Neurospora crassa NCU07299 (Splicing factor 3a subunit 2)

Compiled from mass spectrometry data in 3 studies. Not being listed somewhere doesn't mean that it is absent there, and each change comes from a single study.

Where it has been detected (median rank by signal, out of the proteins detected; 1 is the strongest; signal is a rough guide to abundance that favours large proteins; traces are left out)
- conidia | #1700 of 3600 (1 study)
- mycelium | #2200 of 3600 (1 study)
- cultured cells | #2200 of 3200 (2 studies, 1900 to 2400)